# EIF4G1 (Eukaryotic translation initiation factor 4 gamma 1), Equus caballus

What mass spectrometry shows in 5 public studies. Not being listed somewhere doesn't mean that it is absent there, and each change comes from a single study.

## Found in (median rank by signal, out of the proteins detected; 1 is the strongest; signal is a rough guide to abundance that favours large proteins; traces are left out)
* myofibroblasts; #320 of 3200 (1 study)
* left ventricle; #750 of 4500 (1 study)
* right ventricle; #780 of 4600 (1 study)
* right atrium; #800 of 4800 (1 study)
* left atrium; #870 of 4500 (1 study)
* endometrium; #1100 of 2000 (1 study)
* superficial digital flexor tendon; #1700 of 4600 (1 study)
* common digital extensor tendon; #1700 of 3800 (1 study)
* deep digital flexor tendon; #1800 of 3900 (1 study)
* articular cartilage; #1600 of 3000 (1 study)